Title: Bos taurus LMAN1 Lectin, mannose binding 1

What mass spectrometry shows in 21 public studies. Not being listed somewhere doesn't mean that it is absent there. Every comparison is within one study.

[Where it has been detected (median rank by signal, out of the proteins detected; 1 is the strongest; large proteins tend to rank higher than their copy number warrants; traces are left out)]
testis [rank 160 of 4400 (1 study)]
cumulus cells [rank 280 of 2100 (1 study)]
anterior pituitary [rank 440 of 3800 (1 study)]
myoblasts [rank 600 of 4800 (1 study)]
endometrial epithelial cells [rank 390 of 1700 (1 study)]
arcuate nucleus [rank 740 of 4300 (1 study)]
4-6 cell embryo [rank 460 of 1600 (1 study)]
kidney [rank 930 of 5200 (1 study)]
corpus luteum [rank 570 of 1700 (1 study)]
granulosa cells [rank 1000 of 4100 (1 study)]
MDBK cells (Bos taurus with Caprine alphaherpesvirus 1) [rank 920 of 3100 (1 study)]
8-12 cell embryo [rank 660 of 1600 (1 study)]
MDBK cells [rank 930 of 3100 (1 study)]
embryo [rank 710 of 1700 (1 study)]
milk somatic cells [rank 710 of 1500 (1 study)]
peripheral blood lymphocytes [rank 860 of 1900 (1 study)]
vitreous humor [rank 730 of 1200 (1 study)]
blastocyst [rank 1000 of 2200 (2 studies, 1000 to 1100)]
submandibular gland [rank 1400 of 3100 (1 study)]
rumen epithelium [rank 1600 of 3000 (1 study)]

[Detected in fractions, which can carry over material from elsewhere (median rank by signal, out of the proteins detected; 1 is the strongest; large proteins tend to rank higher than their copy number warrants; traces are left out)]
liver, membranes [rank 56 of 1000 (1 study)]
rod outer segments, membranes [rank 510 of 2900 (1 study)]

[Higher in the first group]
corpus luteum of German Fleckvieh dairy cows | pregnancy month >7 vs month 1-2 | 1.5× (n=8)

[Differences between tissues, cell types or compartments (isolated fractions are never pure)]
insoluble fraction of lens cortex fiber cells from bovine lenses | outer cortex region 1 vs outer cortex region 2 | 5.2× higher (n=4)